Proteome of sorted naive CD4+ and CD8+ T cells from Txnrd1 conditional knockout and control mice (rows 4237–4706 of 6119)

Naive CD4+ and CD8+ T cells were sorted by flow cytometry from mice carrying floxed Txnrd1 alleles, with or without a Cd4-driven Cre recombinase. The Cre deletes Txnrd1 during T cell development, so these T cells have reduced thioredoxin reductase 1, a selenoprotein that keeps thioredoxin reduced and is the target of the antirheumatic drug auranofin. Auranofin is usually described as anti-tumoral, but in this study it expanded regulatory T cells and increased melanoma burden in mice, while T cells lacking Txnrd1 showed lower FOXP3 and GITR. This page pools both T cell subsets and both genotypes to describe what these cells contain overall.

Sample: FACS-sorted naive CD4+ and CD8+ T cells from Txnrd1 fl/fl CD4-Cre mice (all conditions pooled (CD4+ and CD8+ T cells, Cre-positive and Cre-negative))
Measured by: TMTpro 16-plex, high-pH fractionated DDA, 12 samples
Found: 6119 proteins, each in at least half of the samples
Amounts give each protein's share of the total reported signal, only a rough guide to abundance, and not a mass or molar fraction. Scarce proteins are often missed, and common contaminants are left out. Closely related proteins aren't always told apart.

Rank	Gene	Accession	Abundance (ppm)
4237	Bcl7a	Q9CXE2	17
4238	Prxl2a	Q9CYH2	17
4239	Nmnat1	Q9EPA7	17
4240	Gns	Q8BFR4	17
4241	Uqcc5	Q8C1Q6	17
4242	Nudt3	Q9JI46	17
4243	Nmnat3	Q99JR6	17
4244	Itk	Q03526	17
4245	Nqo2	Q9JI75	17
4246	Mau2	Q9D2X5	17
4247	Ublcp1	Q8BGR9	17
4248	Lss	Q8BLN5	17
4249	Rgs3	Q9DC04	17
4250	Cep128	Q8BI22	17
4251	Hmbox1	Q8BJA3	17
4252	Q922M7	Q922M7	17
4253	Pla2g15	Q8VEB4	17
4254	Clk1	P22518	17
4255	Zfpm1	O35615	17
4256	Ctsh	P49935	17
4257	Pum1	Q80U78	17
4258	Dvl2	Q60838	17
4259	Llgl1	Q80Y17	17
4260	Taf11	Q99JX1	17
4261	Cmah	Q61419	17
4262	Ciao3	Q7TMW6	17
4263	Ptpra	P18052	17
4264	Rasa2	P58069	17
4265	Bcr	Q6PAJ1	17
4266	Marchf5	Q3KNM2	17
4267	Elmod2	Q8BGF6	17
4268	Dst	Q91ZU6	17
4269	Vamp7	P70280	17
4270	Nme4	Q9WV84	17
4271	Sh3pxd2a	O89032	17
4272	Bola1	Q9D8S9	16
4273	Sgo1	Q9CXH7	16
4274	H2ac20/Hist2h2aa1	Q64523	16
4275	U2af1l4	Q8BGJ9	16
4276	Rab29	Q91YQ1	16
4277	Zbtb7a	O88939	16
4278	Plek	Q9JHK5	16
4279	Pinx1	Q9CZX5	16
4280	Fam169b	Q8CHT6	16
4281	Gins1	Q9CZ15	16
4282	Cuta	Q9CQ89	16
4283	Mipep	A6H611	16
4284	Akap1	O08715	16
4285	Zfyve19	Q9DAZ9	16
4286	Tmsb10/Tmsb4x	Q6ZWY8	16
4287	Vti1a	O89116	16
4288	Tgs1	Q923W1	16
4289	Itpkb	B2RXC2	16
4290	Cdk4	P30285	16
4291	Asap1	Q9QWY8	16
4292	Vps45	P97390	16
4293	Nde1/Ndel1	Q9CZA6	16
4294	Wdr4	Q9EP82	16
4295	Trub1	Q8C0D0	16
4296	Lrrfip2	Q91WK0	16
4297	Patl1	Q3TC46	16
4298	Gramd2b	Q6PEM6	16
4299	Icam1	P13597	16
4300	Ccsap	Q8QZT2	16
4301	2410004B18Rik	Q9CWU4	16
4302	Foxp4	Q9DBY0	16
4303	Mbtd1	Q6P5G3	16
4304	Sumf2	Q8BPG6	16
4305	Tmem165	P52875	16
4306	Syvn1	Q9DBY1	16
4307	Rad1	Q9QWZ1	16
4308	Fadd	Q61160	16
4309	Mdp1	Q9D967	16
4310	Rfxap	Q8VCG9	16
4311	Dnaaf5	B9EJR8	16
4312	Spast	Q9QYY8	16
4313	Fiz1	Q9WTJ4	16
4314	Marf1	Q8BJ34	16
4315	Limd1	Q9QXD8	16
4316	Brms1l	Q3U1T3	16
4317	Eef1akmt1	Q9CY45	16
4318	Grcc10	O35127	16
4319	Ttc7a	Q8BGB2	16
4320	Krit1	Q6S5J6	16
4321	Sp2	Q9D2H6	16
4322	Tmppe	D3Z286	16
4323	Smg9	Q9DB90	16
4324	Rsbn1l	D3Z0K6	16
4325	Ehhadh	Q9DBM2	16
4326	Pex7	P97865	16
4327	Rad51	Q08297	16
4328	Akr1e2	Q9DCT1	16
4329	Pex5	O09012	16
4330	Mzb1	Q9D8I1	16
4331	Jade2	Q6ZQF7	16
4332	Cyp2s1	Q9DBX6	16
4333	Mnt	O08789	16
4334	Zbtb8os	Q505B7	16
4335	Zhx3	Q8C0Q2	16
4336	Haus1	Q8BHX1	16
4337	Mrps33	Q9D2R8	16
4338	Lpin1	Q91ZP3	16
4339	Gcc1	Q9D4H2	16
4340	Agfg2	Q80WC7	16
4341	Trim59	Q922Y2	16
4342	Commd1	Q8K4M5	16
4343	Atxn3	Q9CVD2	16
4344	Cdkn2c	Q60772	16
4345	Ube2f	Q9CY34	16
4346	Tradd	Q3U0V2	16
4347	Cmtm7	Q9ESD6	16
4348	Rilpl1	Q9JJC6	16
4349	Samd9l	Q69Z37	16
4350	Rbmx	Q9WV02	16
4351	Wipi2	Q80W47	16
4352	Pdp1	Q3UV70	16
4353	Tmem230	Q8CIB6	15
4354	Atg4b	Q8BGE6	15
4355	Rabgef1	Q9JM13	15
4356	Gopc	Q8BH60	15
4357	Stim2	P83093	15
4358	Mtmr1	Q9Z2C4	15
4359	Stat4	P42228	15
4360	Cd82	P40237	15
4361	Taf7	Q9R1C0	15
4362	Prrc2b	Q7TPM1	15
4363	Eif4e3	Q9DBB5	15
4364	Tor1b	Q9ER41	15
4365	Dnajc17	Q91WT4	15
4366	Acp5	Q05117	15
4367	Ttf1	Q62187	15
4368	Tomm40l	Q9CZR3	15
4369	Tefm	Q5SSK3	15
4370	Haus5	Q9D786	15
4371	Hgsnat	Q3UDW8	15
4372	Cdc45	Q9Z1X9	15
4373	Sec24d	Q6NXL1	15
4374	Ankrd28	Q505D1	15
4375	Mrps6	P58064	15
4376	Hdac6	Q9Z2V5	15
4377	Abcg3	Q99P81	15
4378	Map7d1	A2AJI0	15
4379	Sigirr	Q9JLZ8	15
4380	Fbxo6	Q9QZN4	15
4381	Mllt1	Q9ERL0	15
4382	Nktr	P30415	15
4383	Bnip3l	Q9Z2F7	15
4384	Smad1	P70340	15
4385	Gdpd1	Q9CRY7	15
4386	Ctsl	P06797	15
4387	Alg8	Q6P8H8	15
4388	Haus2	Q9CQS9	15
4389	Spryd7	Q3TFQ1	15
4390	Cd74	P04441	15
4391	D17h6s53e	Q9Z1R4	15
4392	Ncoa6	Q9JL19	15
4393	Med29	Q9DB91	15
4394	Tbck	Q8BM85	15
4395	Tsen34	Q8BMZ5	15
4396	Zfand6	Q9DCH6	15
4397	Mrpl48	Q8JZS9	15
4398	Pxk	Q8BX57	15
4399	Fads1	Q920L1	15
4400	Cnpy4	Q8BQ47	15
4401	Pi4kb	Q8BKC8	15
4402	Ly6c2/Ly6c1	P0CW03	15
4403	Znf655	Q9CZP3	15
4404	Ctu2	Q3U308	15
4405	Cdca5	Q9CPY3	15
4406	Epn1	Q80VP1	15
4407	Plscr3	Q9JIZ9	15
4408	Micu2	Q8CD10	15
4409	Polr1d	P97304	15
4410	Mapk8	Q91Y86	15
4411	Pelo	Q80X73	15
4412	Znf668	Q8K2R5	15
4413	Wdr81	Q5ND34	15
4414	Pank2/Pank3	Q7M753	15
4415	Tuba1a/Tuba3a	P68369	15
4416	Gstz1	Q9WVL0	15
4417	Lrif1	Q8CDD9	15
4418	Nsmaf	O35242	15
4419	Med6	Q921D4	15
4420	Rxrb	P28704	15
4421	Pip4k2c	Q91XU3	15
4422	Yipf3	Q3UDR8	15
4423	Txnrd2	Q9JLT4	15
4424	Sc5d	O88822	15
4425	Nudt9	Q8BVU5	15
4426	Rnf169	E9Q7F2	15
4427	Lsm1	Q8VC85	15
4428	Ascc2	Q91WR3	15
4429	Coasy	Q9DBL7	15
4430	Bcl2	P10417	15
4431	Ythdf3	Q8BYK6	14
4432	Yrdc	Q3U5F4	14
4433	Ezh1	P70351	14
4434	Ifih1	Q8R5F7	14
4435	Lsm11	Q8BUV6	14
4436	Golm1	Q91XA2	14
4437	Mlst8	Q9DCJ1	14
4438	Med30	Q9CQI9	14
4439	Rdh13	Q8CEE7	14
4440	Tmem254	P0DN89	14
4441	Ppp1r14b	Q62084	14
4442	Nhp2	Q9CRB2	14
4443	Tbk1	Q9WUN2	14
4444	Asf1a	Q9CQE6	14
4445	Vps50	Q8CI71	14
4446	Hint2	Q9D0S9	14
4447	Edem3	Q2HXL6	14
4448	Net1	Q9Z206	14
4449	Tbce	Q8CIV8	14
4450	Ddx59	Q9DBN9	14
4451	Evi2b	Q8VD58	14
4452	Ankmy2	Q3TPE9	14
4453	Alg10b	Q3UGP8	14
4454	Herc2	Q4U2R1	14
4455	Dph2	Q9CR25	14
4456	Tmem201	A2A8U2	14
4457	F13a1	Q8BH61	14
4458	Nfx1	B1AY10	14
4459	Ogfod1	Q3U0K8	14
4460	Znf263	Q8CF60	14
4461	Mib1	Q80SY4	14
4462	Mapkapk5	O54992	14
4463	Q3U6N9	Q3U6N9	14
4464	Tom1	O88746	14
4465	Atr	Q9JKK8	14
4466	Rabggtb	P53612	14
4467	Snx15	Q91WE1	14
4468	Eri3	Q8C460	14
4469	Tspan14	Q8QZY6	14
4470	Slc25a17	O70579	14
4471	Shq1	Q7TMX5	14
4472	Pms2	P54279	14
4473	Ints14	Q8R3P6	14
4474	Rpp38	Q80UU2	14
4475	Armh3	Q6PD19	14
4476	Cog6	Q8R3I3	14
4477	Yju2	Q9D6J3	14
4478	Coil	Q5SU73	14
4479	Tfdp1	Q08639	14
4480	Smg8	Q8VE18	14
4481	Mpo	P11247	14
4482	Mcur1	Q9CXD6	14
4483	Ikbke	Q9R0T8	14
4484	Tdrkh	Q80VL1	14
4485	Polr1h	Q791N7	14
4486	Hgh1	Q8C3I8	14
4487	Atn1	O35126	14
4488	Guk1	Q64520	14
4489	Dhrs13	Q5SS80	14
4490	Zfp407	G3UVV3	14
4491	Rpp25l	Q99JH1	14
4492	Pitpnc1	Q8K4R4	14
4493	Rrp36	Q3UFY0	14
4494	Poc1b	Q8BHD1	14
4495	Cbx6	Q9DBY5	14
4496	Ugcg	O88693	13
4497	Tm6sf1	P58749	13
4498	Golph3	Q9CRA5	13
4499	Ppp1r12c	Q3UMT1	13
4500	Washc1	Q8VDD8	13
4501	Agap2	Q3UHD9	13
4502	Ppp2r5e	Q61151	13
4503	Ifi30	Q9ESY9	13
4504	Ifi204	P0DOV2	13
4505	Slc28a2	O88627	13
4506	Med15	Q924H2	13
4507	Nxn	P97346	13
4508	Dynll2	Q9D0M5	13
4509	Slc25a15	Q9WVD5	13
4510	Gramd4	Q8CB44	13
4511	Acbd5	Q5XG73	13
4512	Ppp1r11	A5A4Y9	13
4513	Sdf2	Q9DCT5	13
4514	Camkk2	Q8C078	13
4515	Med13	Q5SWW4	13
4516	Pik3cg	Q9JHG7	13
4517	Snx30	Q8CE50	13
4518	Zfp87	Q8K2A4	13
4519	Plekhf2	Q91WB4	13
4520	Tcf3	E9PWE2	13
4521	Q8C708	Q8C708	13
4522	Serhl	Q9EPB5	13
4523	Eri1	Q7TMF2	13
4524	Znf654	Q9DAU9	13
4525	Mterf2	Q8BKY8	13
4526	Aagab	Q8R2R3	13
4527	Chd6	A3KFM7	13
4528	Degs1	O09005	13
4529	Snapin	Q9Z266	13
4530	Gbe1	Q9D6Y9	13
4531	Ccdc117	Q6PB51	13
4532	Yeats2	Q3TUF7	13
4533	Mideas	E9Q2I4	13
4534	Gramd1a	Q8VEF1	13
4535	Cyria	Q8BHZ0	13
4536	Txlng	Q8BHN1	13
4537	Fbxl8	Q8CIG9	13
4538	Vps53	Q8CCB4	13
4539	Prune1	Q8BIW1	13
4540	Aar2	Q9D2V5	13
4541	Rap2b	P61226	13
4542	Trim14	Q8BVW3	13
4543	Mrps21	P58059	13
4544	Golga4	Q91VW5	13
4545	Ska3	Q8C263	13
4546	Lage3	Q9CR70	13
4547	Fbxo3	Q9DC63	13
4548	Dhx58	Q99J87	13
4549	Selenow	P63300	13
4550	Cd27	P41272	13
4551	Tipin	Q91WA1	13
4552	Mettl17	Q3U2U7	13
4553	Slc9a1	Q61165	13
4554	Fam111a	Q9D2L9	13
4555	Irf9	Q61179	13
4556	Cma1	P21844	13
4557	Cbr4	Q91VT4	13
4558	Scnm1	Q8K136	13
4559	Cnot4	Q8BT14	13
4560	Efr3a	Q8BG67	13
4561	Itpk1	Q8BYN3	13
4562	Gpsm3	Q3U1Z5	13
4563	Usp11	Q99K46	13
4564	Xxylt1	Q3U4G3	13
4565	Dnajc1	Q61712	13
4566	Pfdn4	E9Q6U4	13
4567	Stard7	Q8R1R3	13
4568	Ralgapb	Q8BQZ4	13
4569	Kif18b	Q6PFD6	13
4570	Rpain	Q9CWY9	13
4571	Aamdc	Q8R0P4	13
4572	Dpp7	Q9ET22	13
4573	Dhx40	Q6PE54	13
4574	Man2c1	Q91W89	13
4575	Serpina3k	P07759	13
4576	Rad17	Q6NXW6	13
4577	Zdhhc20	Q5Y5T1	13
4578	Tmem87a	Q8BXN9	13
4579	Zcchc9	Q8R1J3	13
4580	Slain2	Q8CI08	13
4581	Ppp2r2d	Q925E7	13
4582	Actr8	Q8R2S9	12
4583	Asah1	Q9WV54	12
4584	Gla	P51569	12
4585	Q8VE95	Q8VE95	12
4586	Tmem109	Q3UBX0	12
4587	Slc35c1	Q8BLX4	12
4588	Irak4	Q8R4K2	12
4589	Sap30bp	Q02614	12
4590	Kcmf1	Q80UY2	12
4591	Uap1	Q91YN5	12
4592	Tnni2	P13412	12
4593	Irgm2	A0A140LIF8	12
4594	Ogg1	O08760	12
4595	Ctu1	Q99J10	12
4596	Gps2	Q921N8	12
4597	Polr3c	Q9D483	12
4598	Gabarap/Gabarapl1	Q9DCD6	12
4599	Gm55359	A0A2I3BQS8	12
4600	Eya3	P97480	12
4601	Psmc3ip	O35047	12
4602	Zfp953	Q3UPV7	12
4603	Ahsa2	Q8N9S3	12
4604	Gigyf1	Q99MR1	12
4605	Gata3	P23772	12
4606	Ccz1	Q8C1Y8	12
4607	Cbx2	P30658	12
4608	Nucb2	P81117	12
4609	Prkd3	Q8K1Y2	12
4610	Stard4	Q99JV5	12
4611	Grap	Q9CX99	12
4612	Naaa	Q9D7V9	12
4613	Znf740	Q6NZQ6	12
4614	Ssh2	Q5SW75	12
4615	Get4	Q9D1H7	12
4616	Phf12	Q5SPL2	12
4617	Cenpp	Q9CZ92	12
4618	Slc66a3	Q8C6U2	12
4619	Esco2	Q8CIB9	12
4620	Cgas	Q8C6L5	12
4621	Cnnm3	Q32NY4	12
4622	Znf431	E9QAG8	12
4623	Atxn7l3b	Q3UD01	12
4624	Oma1	Q9D8H7	12
4625	Atpaf2	Q91YY4	12
4626	Stx7	O70439	12
4627	Ctnna1	P26231	12
4628	Adgrg1	Q8K209	12
4629	Fam76a	Q922G2	12
4630	Cabin1	G3X8Q1	12
4631	Tbc1d10b	Q8BHL3	12
4632	Fbxl20	Q9CZV8	12
4633	Eea1	Q8BL66	12
4634	Sil1	Q9EPK6	12
4635	Fxyd5	P97808	12
4636	Hdhd3	Q9CYW4	12
4637	Rbms1	Q91W59	12
4638	Exoc5	Q3TPX4	12
4639	Hmgxb4	Q80Y32	12
4640	Trp53i11	Q4QQM4	12
4641	Rtf2	Q99K95	12
4642	Tespa1	Q3U132	12
4643	Rlf	E9Q532	12
4644	Rnasel	Q05921	12
4645	Aurka	P97477	12
4646	Dctn5	Q9QZB9	12
4647	Uckl1	Q91YL3	12
4648	Zfp825	K7N5X2	12
4649	Mindy3	Q9CV28	12
4650	Tmc6	Q7TN60	12
4651	Abcc4	E9Q236	12
4652	Vamp8	O70404	12
4653	Des	P31001	12
4654	Ptms	Q9D0J8	12
4655	Zdhhc6	Q9CPV7	12
4656	Nuf2	Q99P69	12
4657	A430005L14Rik	Q80WR5	12
4658	Npc1	O35604	12
4659	Fn3krp	Q8K274	12
4660	Erlec1	Q8VEH8	12
4661	Zcchc7	B1AX39	12
4662	Mllt10	O54826	12
4663	Pex1	Q5BL07	12
4664	Hemgn	Q9ERZ0	12
4665	Bbx	Q8VBW5	12
4666	Zfand1	Q8BFR6	12
4667	Slc1a5	P51912	12
4668	Tasor2	Q5DTT3	12
4669	Mpi	Q924M7	12
4670	Thtpa	Q8JZL3	12
4671	Asph	Q8BSY0	12
4672	Lbh	Q9CX60	11
4673	Mrtfb	P59759	11
4674	Ccdc93	Q7TQK5	11
4675	Hs2st1	Q8R3H7	11
4676	Galns	Q571E4	11
4677	Ankrd11	E9Q4F7	11
4678	Akt2	Q60823	11
4679	Sgpp1	Q9JI99	11
4680	5730455P16Rik	Q9CYI0	11
4681	Ell	O08856	11
4682	Lxn	P70202	11
4683	Tomm6	Q9CQN3	11
4684	Brat1	Q8C3R1	11
4685	Ube2d1	P61080	11
4686	Rab32	Q9CZE3	11
4687	Znf574	Q8BY46	11
4688	Hectd4	E9Q2E4	11
4689	Hook1	Q8BIL5	11
4690	Sidt1	Q6AXF6	11
4691	Pigu	Q8K358	11
4692	Iqsec1	Q8R0S2	11
4693	Ect2	Q07139	11
4694	Pank4	Q80YV4	11
4695	Ambra1	A2AH22	11
4696	Thumpd2	Q9CZB3	11
4697	Prkci	Q62074	11
4698	Fra10ac1	Q8BP78	11
4699	Cdc42se2	Q8BGH7	11
4700	Scyl3	Q9DBQ7	11
4701	Kdm2b	Q6P1G2	11
4702	Akap11	E9Q777	11
4703	Golt1b	Q9CR60	11
4704	Klf3	Q60980	11
4705	Psmg4	P0C7N9	11
4706	Clcn7	O70496	11